Title: Arabidopsis thaliana UCR1-1 – Cytochrome b-c1 complex subunit Rieske-1, mitochondrial [Q94JS0]

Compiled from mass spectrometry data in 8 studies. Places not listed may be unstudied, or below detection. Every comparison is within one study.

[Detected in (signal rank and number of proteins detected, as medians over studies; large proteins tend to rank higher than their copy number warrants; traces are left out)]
* seed [#580 of 7800 (1 study)]
* root [#490 of 4800 (3 studies, 290 to 1400)]
* embryo [#570 of 1900 (1 study)]
* shoot [#1000 of 4100 (2 studies, 730 to 1300)]
* whole plant [#6400 of 10000 (1 study)]

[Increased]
* roots of Arabidopsis thaliana seedlings | G. diazotrophicus PAL5 volatiles (21 days) vs no volatiles | 2.2-fold (n=3)

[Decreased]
* seedlings of Arabidopsis thaliana Col-0 | 150 mM NaCl for 2 days vs untreated, in Col-0 | 1.5-fold (n=3)